Bbs2, BBSome complex member BBS2 in Mus musculus [Q9CWF6]

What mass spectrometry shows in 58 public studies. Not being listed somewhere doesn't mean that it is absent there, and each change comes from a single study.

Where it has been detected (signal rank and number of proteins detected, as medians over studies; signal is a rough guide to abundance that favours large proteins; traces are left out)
- neural retina | rank 1600 of 6200 (2 studies, 1400 to 1800)
- retina | rank 1300 of 3800 (14 studies, middle half 900 to 1800)
- testis | rank 2000 of 5500 (6 studies, 580 to 5700)
- round spermatids | rank 2300 of 6100 (2 studies, 1700 to 2900)
- hypothalamus | rank 3200 of 7100 (3 studies, 2800 to 3800)
- spermatocytes | rank 3300 of 7000 (1 study)
- nucleus pulposus | rank 2800 of 4300 (1 study)
- striatum | rank 3500 of 6500 (3 studies, 2900 to 3900)
- brain endothelial cells | rank 3800 of 7200 (1 study)
- primary neurons | rank 4500 of 9200 (1 study)
- liver | rank 4200 of 7200 (2 studies, 1900 to 6500)
- pancreatic islets | rank 4600 of 8500 (2 studies, 4400 to 4700)
- lung | rank 4600 of 8500 (2 studies, 4000 to 5300)
- spermatogonia | rank 4400 of 7300 (1 study)
- cerebral cortex | rank 4600 of 7600 (2 studies, 4400 to 4700)
- posterior presomitic mesoderm | rank 4600 of 7800 (1 study)
- thalamus | rank 4900 of 8800 (1 study)
- brain | rank 4900 of 8500 (4 studies, 4400 to 5600)
- anterior presomitic mesoderm | rank 4800 of 7800 (1 study)
- forebrain | rank 4800 of 7600 (1 study)
- somites | rank 4900 of 7800 (1 study)
- dorsal root ganglion | rank 5300 of 8800 (2 studies, 5100 to 5600)
- glomeruli | rank 5900 of 9700 (1 study)
- cortical neurons | rank 5500 of 8600 (1 study)
- MIN6 cells | rank 5600 of 8300 (1 study)

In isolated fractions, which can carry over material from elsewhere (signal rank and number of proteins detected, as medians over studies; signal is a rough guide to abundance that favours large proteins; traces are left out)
- retina photoreceptor segments, photoreceptor segments | rank 300 of 3000 (1 study)
- retina, membranes | rank 420 of 4200 (1 study)

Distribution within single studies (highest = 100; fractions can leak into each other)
- brain 100, kidney 84, liver 46
- olfactory bulb 100, septum 69, striatum 64, tectum 62, down to cerebellum 30

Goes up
- Ndufs4 knockout vs non-targeting control [allograft tumors of mouse melanoma cells grown in C57BL/6 mice]: 1.7x (n=4)
- beta-cell Vps41 knockout vs floxed control [pancreatic islets of female mice]: 1.6x (n=3)
- early pachytene vs zygotene spermatocytes [sorted male germ cells from mouse testis]: 1.6x (n=3)

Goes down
- Elp3 knockout vs control, both with 50 nM rapamycin [mouse EPP2 pancreatic cancer cells with doxycycline-induced Cas9]: 2.2x (n=5)
- AdipoR1 knockout vs wild type [neural retina of mice]: quantified only in WT retina (n=6)
- Rho P23H/WT retinitis pigmentosa model vs wild type [retinas of adult C57BL/6J mice]: 2.3x (n=8)
- rd10 retinal degeneration vs wild type, both dark-reared [retina of dark-reared C57BL/6J mice at about postnatal day 37]: 2.2x (n=4)
- Mov10l1 conditional knockout vs littermate control [testes of adult mice]: 1.9x (n=5)

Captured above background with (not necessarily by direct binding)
- FLAG-Eif4a2 PTC pull-down vs empty FLAG vector [anti-FLAG pull-downs from Eif4a2-knockout mouse embryonic stem cells]: quantified only in Eif4a2 PTC (n=3)
- wild-type Cplx4 peptide pull-down vs SNARE-binding-deficient mutant Cplx4 peptide pull-down [Cplx4 peptide affinity purifications from detergent extracts of adult mouse retina]: 2.9x (n=6, technical repeats)

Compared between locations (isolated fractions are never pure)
- liver vs brain [Mus musculus]: 2.2x lower (n=2)
- outer nuclear layer vs photoreceptor segments, in control mice [Mus musculus]: 5.6x lower (n=6)